Protein abundance in tamoxifen-treated human MCF10A-hRAS cells, day 1 of a time course (rows 1–295 of 7388)

MCF10A-hRAS cells are non-transformed breast epithelial cells engineered so that oncogenic HRAS signalling is switched on by adding tamoxifen. Whole-cell lysates were collected after 1 day with tamoxifen, within a study of how oncogenic signals drive toxic cell overgrowth during a G1 arrest like the one caused by CDK4/6 inhibitors.

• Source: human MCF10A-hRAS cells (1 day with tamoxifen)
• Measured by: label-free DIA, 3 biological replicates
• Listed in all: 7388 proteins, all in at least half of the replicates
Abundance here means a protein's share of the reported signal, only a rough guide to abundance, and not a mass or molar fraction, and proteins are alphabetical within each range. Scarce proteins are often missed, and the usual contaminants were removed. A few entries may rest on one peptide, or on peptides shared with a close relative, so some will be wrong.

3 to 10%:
gene,protein_name
ACTB,"Actin, cytoplasmic 1"
PLEC,Plectin

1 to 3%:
gene_name,name
AHNAK,Neuroblast differentiation-associated protein AHNAK
ANXA2,Annexin A2
EEF1A1,Elongation factor 1-alpha 1
ENO1,Alpha-enolase
FLNB,Filamin-B
GAPDH,Glyceraldehyde-3-phosphate dehydrogenase
HSPA8,Heat shock cognate 71 kDa protein
KRT7,"Keratin, type II cytoskeletal 7"
KRT8,"Keratin, type II cytoskeletal 8"
PKM,Pyruvate kinase PKM
TUBB4B,Tubulin beta-4B chain

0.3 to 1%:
gene_name,protein
ACTN1,Alpha-actinin-1
ACTN4,Alpha-actinin-4
ALDOA,Fructose-bisphosphate aldolase A
ANXA1,Annexin A1
ATP5F1A,"ATP synthase F(1) complex subunit alpha, mitochondrial"
ATP5F1B,"ATP synthase F(1) complex subunit beta, mitochondrial"
EEF2,Elongation factor 2
EIF4A1,Eukaryotic initiation factor 4A-I
ENO2,Gamma-enolase
FASN,Fatty acid synthase
FLNA,Filamin-A
GPI,Glucose-6-phosphate isomerase
H2BC11/H2BC17/H2BC3/…,Histone H2B type 1-J
H4C1,Histone H4
HSP90AA1,Heat shock protein HSP 90-alpha
HSP90AB1,Heat shock protein HSP 90-beta
HSP90B1,Endoplasmin
HSPA5,Endoplasmic reticulum chaperone BiP
HSPA9,"Stress-70 protein, mitochondrial"
HSPD1,"60 kDa heat shock protein, mitochondrial"
KRT18,"Keratin, type I cytoskeletal 18"
LDHA,L-lactate dehydrogenase A chain
MYH9,Myosin-9
NPM1,Nucleophosmin
PFN1,Profilin-1
PGK1,Phosphoglycerate kinase 1
PPIA,Peptidyl-prolyl cis-trans isomerase A
PRDX1,Peroxiredoxin-1
PYGB,"Glycogen phosphorylase, brain form"
RPS27A,Ubiquitin-ribosomal protein eS31 fusion protein
TKT,Transketolase
TUBA1A,Tubulin alpha-1A chain
YWHAZ,14-3-3 protein zeta/delta

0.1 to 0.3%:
gene_name,protein_name
ACLY,ATP-citrate synthase
AHCY,Adenosylhomocysteinase
AHNAK2,Protein AHNAK2
ANPEP,Aminopeptidase N
ANXA3,Annexin A3
ANXA5,Annexin A5
CALM1/CALM2/CALM3,Calmodulin-1
CALR,Calreticulin
CANX,Calnexin
CCT2,T-complex protein 1 subunit beta
CCT3,T-complex protein 1 subunit gamma
CCT4,T-complex protein 1 subunit delta
CCT5,T-complex protein 1 subunit epsilon
CCT6A,T-complex protein 1 subunit zeta
CCT7,T-complex protein 1 subunit eta
CCT8,T-complex protein 1 subunit theta
CFL1,Cofilin-1
CLTC,Clathrin heavy chain 1
CTSD,Cathepsin D
DHX9,ATP-dependent RNA helicase A
DYNC1H1,Cytoplasmic dynein 1 heavy chain 1
EEF1G,Elongation factor 1-gamma
EIF5A,Eukaryotic translation initiation factor 5A-1
EPPK1,Epiplakin
ESR1,Estrogen receptor
EZR,Ezrin
GANAB,Neutral alpha-glucosidase AB
GDI2,Rab GDP dissociation inhibitor beta
GSTP1,Glutathione S-transferase P
H2AC20/H2AC18,Histone H2A type 2-C
H2AX,Histone H2AX
HNRNPA1,Heterogeneous nuclear ribonucleoprotein A1
HNRNPA2B1,Heterogeneous nuclear ribonucleoproteins A2/B1
HNRNPC,Heterogeneous nuclear ribonucleoproteins C1/C2
HNRNPK,Heterogeneous nuclear ribonucleoprotein K
HNRNPM,Heterogeneous nuclear ribonucleoprotein M
HNRNPU,Heterogeneous nuclear ribonucleoprotein U
HRAS,GTPase HRas
HSPA1A/HSPA1B,Heat shock 70 kDa protein 1A
HSPA4,Heat shock 70 kDa protein 4
HSPB1,Heat shock protein beta-1
HSPE1,"10 kDa heat shock protein, mitochondrial"
IQGAP1,Ras GTPase-activating-like protein IQGAP1
KRT19,"Keratin, type I cytoskeletal 19"
LDHB,L-lactate dehydrogenase B chain
LGALS1,Galectin-1
LMNA,Prelamin-A/C
MDH2,"Malate dehydrogenase, mitochondrial"
MIF,Macrophage migration inhibitory factor
NCL,Nucleolin
NME1-NME2,Nucleoside diphosphate kinase
P4HB,Protein disulfide-isomerase
PABPC1,Polyadenylate-binding protein 1
PDIA3,Protein disulfide-isomerase A3
PGAM1,Phosphoglycerate mutase 1
POTEI,POTE ankyrin domain family member I
PPIB,Peptidyl-prolyl cis-trans isomerase B
PRDX4,Peroxiredoxin-4
PRDX6,Peroxiredoxin-6
PRKDC,DNA-dependent protein kinase catalytic subunit
RACK1,Small ribosomal subunit protein RACK1
RAN,GTP-binding nuclear protein Ran
RDX,Radixin
RPL13,Large ribosomal subunit protein eL13
RPL3,Large ribosomal subunit protein uL3
RPL4,Large ribosomal subunit protein uL4
RPL6,Large ribosomal subunit protein eL6
RPL7,Large ribosomal subunit protein uL30
RPL7A,Large ribosomal subunit protein eL8
RPLP0,Large ribosomal subunit protein uL10
RPLP2,Large ribosomal subunit protein P2
RPS13,Small ribosomal subunit protein uS15
RPS16,Small ribosomal subunit protein uS9
RPS18,Small ribosomal subunit protein uS13
RPS2,Small ribosomal subunit protein uS5
RPS3,Small ribosomal subunit protein uS3
RPS3A,Small ribosomal subunit protein eS1
RPS4X,"Small ribosomal subunit protein eS4, X isoform"
RPS8,Small ribosomal subunit protein eS8
RPS9,Small ribosomal subunit protein uS4
RPSA,Small ribosomal subunit protein uS2
S100A10,Protein S100-A10
S100A2,Protein S100-A2
S100A6,Protein S100-A6
SERPINB5,Serpin B5
SLC25A6,ADP/ATP translocase 3
SLC3A2,Amino acid transporter heavy chain SLC3A2
SND1,Staphylococcal nuclease domain-containing protein 1
TAGLN2,Transgelin-2
TCP1,T-complex protein 1 subunit alpha
TMSB10,Thymosin beta-10
TPI1,Triosephosphate isomerase
TUBB,Tubulin beta chain
TUFM,"Elongation factor Tu, mitochondrial"
TXN,Thioredoxin
UBA1,Ubiquitin-like modifier-activating enzyme 1
VCP,Transitional endoplasmic reticulum ATPase
VDAC1,Non-selective voltage-gated ion channel VDAC1
XRCC6,X-ray repair cross-complementing protein 6
YWHAE,14-3-3 protein epsilon

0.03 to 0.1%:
symbol,protein_name
ACAA2,"3-ketoacyl-CoA thiolase, mitochondrial"
ACOT7,Cytosolic acyl coenzyme A thioester hydrolase
AKR1C1,Aldo-keto reductase family 1 member C1
ALDOC,Fructose-bisphosphate aldolase C
ANGEL2,Protein angel homolog 2
APRT,Adenine phosphoribosyltransferase
ARF3,ADP-ribosylation factor 3
ATIC,Bifunctional purine biosynthesis protein ATIC
ATP1A1,Sodium/potassium-transporting ATPase subunit alpha-1
ATP1A3,Sodium/potassium-transporting ATPase subunit alpha-3
BZW2,eIF5-mimic protein 1
CAP1,Adenylyl cyclase-associated protein 1
CAPNS1,Calpain small subunit 1
CLIC1,Chloride intracellular channel protein 1
COPA,Coatomer subunit alpha
CS,"Citrate synthase, mitochondrial"
CSE1L,Exportin-2
CTNNA1,Catenin alpha-1
DDX21,Nucleolar RNA helicase 2
DDX39B,Spliceosome RNA helicase DDX39B
DDX3X,ATP-dependent RNA helicase DDX3X
DDX5,Probable ATP-dependent RNA helicase DDX5
DPYSL2,Dihydropyrimidinase-related protein 2
DSP,Desmoplakin
EEF1B2,Elongation factor 1-beta
EEF1D,Elongation factor 1-delta
EIF3A,Eukaryotic translation initiation factor 3 subunit A
EIF3B,Eukaryotic translation initiation factor 3 subunit B
EIF4G1,Eukaryotic translation initiation factor 4 gamma 1
EPRS1,Bifunctional glutamate/proline--tRNA ligase
ETFA,"Electron transfer flavoprotein subunit alpha, mitochondrial"
ETFB,Electron transfer flavoprotein subunit beta
FKBP4,Peptidyl-prolyl cis-trans isomerase FKBP4
FSCN1,Fascin
G3BP1,Ras GTPase-activating protein-binding protein 1
GART,Trifunctional purine biosynthetic protein adenosine-3
GCN1,Stalled ribosome sensor GCN1
GOT2,"Aspartate aminotransferase, mitochondrial"
GSTO1,Glutathione S-transferase omega-1
H1-2,Histone H1.2
H3C15,Histone H3.2
HADHA,"Trifunctional enzyme subunit alpha, mitochondrial"
HBS1L,HBS1-like protein
HK1,Hexokinase-1
HNRNPH1,Heterogeneous nuclear ribonucleoprotein H
HSPH1,Heat shock protein 105 kDa
IARS1,"Isoleucine--tRNA ligase, cytoplasmic"
IDH1,Isocitrate dehydrogenase [NADP] cytoplasmic
ILF3,Interleukin enhancer-binding factor 3
IMPDH2,Inosine-5'-monophosphate dehydrogenase 2
ITGB1,Integrin beta-1
ITGB4,Integrin beta-4
JUP,Junction plakoglobin
KARS1,Lysine--tRNA ligase
KPNB1,Importin subunit beta-1
KYNU,Kynureninase
LAMB3,Laminin subunit beta-3
LARS1,"Leucine--tRNA ligase, cytoplasmic"
LASP1,LIM and SH3 domain protein 1
LGALS3,Galectin-3
LRPPRC,"Leucine-rich PPR motif-containing protein, mitochondrial"
LRRC59,Leucine-rich repeat-containing protein 59
MACF1,"Microtubule-actin cross-linking factor 1, isoforms 1/2/3/5"
MAP4,Microtubule-associated protein
MSN,Moesin
MTHFD1,"C-1-tetrahydrofolate synthase, cytoplasmic"
MVP,Major vault protein
MYL12B/MYL12A,Myosin regulatory light chain 12B
MYL6,Myosin light polypeptide 6
MYOF,Myoferlin
NAMPT,Nicotinamide phosphoribosyltransferase
NARS2,Asparaginyl-tRNA synthetase
PA2G4,Proliferation-associated protein 2G4
PAICS,Bifunctional phosphoribosylaminoimidazole carboxylase/phosphoribosylaminoimidazole succinocarboxamide synthetase
PARK7,Parkinson disease protein 7
PCBP2,Poly(rC)-binding protein 2
PDCD6IP,Programmed cell death 6-interacting protein
PDIA4,Protein disulfide-isomerase A4
PDIA6,Protein disulfide-isomerase A6
PFKP,"ATP-dependent 6-phosphofructokinase, platelet type"
PHB1,Prohibitin 1
PHB2,Prohibitin-2
PLIN3,Perilipin-3
PLS3,Plastin-3
PPA1,Inorganic pyrophosphatase
PPP2R1A,Serine/threonine-protein phosphatase 2A 65 kDa regulatory subunit A alpha isoform
PRDX2,Peroxiredoxin-2
PRDX5,"Peroxiredoxin-5, mitochondrial"
PSMD2,26S proteasome non-ATPase regulatory subunit 2
PTBP1,Polypyrimidine tract-binding protein 1
RAB7A,Ras-related protein Rab-7a
RARS1,"Arginine--tRNA ligase, cytoplasmic"
RPL10,Large ribosomal subunit protein uL16
RPL10A,Large ribosomal subunit protein uL1
RPL11,Large ribosomal subunit protein uL5
RPL12,Large ribosomal subunit protein uL11
RPL13A,Large ribosomal subunit protein uL13
RPL15,Large ribosomal subunit protein eL15
RPL17,Large ribosomal subunit protein uL22
RPL18,Large ribosomal subunit protein eL18
RPL23,Large ribosomal subunit protein uL14
RPL23A,60S ribosomal protein L23a
RPL24,Large ribosomal subunit protein eL24
RPL26L1,Ribosomal protein uL24-like
RPL27,Large ribosomal subunit protein eL27
RPL27A,Large ribosomal subunit protein uL15
RPL5,Large ribosomal subunit protein uL18
RPL8,Large ribosomal subunit protein uL2
RPL9,Large ribosomal subunit protein uL6
RPLP1,Large ribosomal subunit protein P1
RPN1,Dolichyl-diphosphooligosaccharide--protein glycosyltransferase subunit 1
RPS10-NUDT3,RPS10-NUDT3 readthrough
RPS14,Small ribosomal subunit protein uS11
RPS15A,Small ribosomal subunit protein uS8
RPS17,Small ribosomal subunit protein eS17
RPS19,Small ribosomal subunit protein eS19
RPS25,Small ribosomal subunit protein eS25
RPS6,Small ribosomal subunit protein eS6
RPS7,Small ribosomal subunit protein eS7
RRBP1,Ribosome-binding protein 1
RTN4,Reticulon-4
S100A11,Protein S100-A11
S100P,Protein S100-P
SFN,14-3-3 protein sigma
SFPQ,"Splicing factor, proline- and glutamine-rich"
SHMT2,"Serine hydroxymethyltransferase, mitochondrial"
SLC25A3,Solute carrier family 25 member 3
SLC25A5,ADP/ATP translocase 2
SNRNP200,U5 small nuclear ribonucleoprotein 200 kDa helicase
SPTAN1,"Spectrin alpha chain, non-erythrocytic 1"
SPTBN1,"Spectrin beta chain, non-erythrocytic 1"
SQOR,"Sulfide:quinone oxidoreductase, mitochondrial"
STIP1,Stress-induced-phosphoprotein 1
SYNCRIP,Heterogeneous nuclear ribonucleoprotein Q
TARS1,"Threonine--tRNA ligase 1, cytoplasmic"
TFRC,Transferrin receptor protein 1
TLN1,Talin-1
TPM4,Tropomyosin alpha-4 chain
TRAP1,"Heat shock protein 75 kDa, mitochondrial"
TSG101,Tumor susceptibility gene 101 protein
TUBA4A,Tubulin alpha-4A chain
TUBB3,Tubulin beta-3 chain
TUBB8,Tubulin beta-8 chain
UQCRC2,"Cytochrome b-c1 complex subunit 2, mitochondrial"
VCL,Vinculin
VDAC2,Non-selective voltage-gated ion channel VDAC2
WDR1,WD repeat-containing protein 1
XRCC5,X-ray repair cross-complementing protein 5
YBX1,Y-box-binding protein 1

Besides the usual cytoskeletal, glycolytic and chaperone proteins, the simple-epithelial keratins KRT7, KRT8 and KRT18 rank high, as do the brain-type glycogen phosphorylase PYGB and serpin B5 (maspin). Because this is a separately engineered line, its protein makeup may differ from parental MCF10A cells for reasons unrelated to RAS.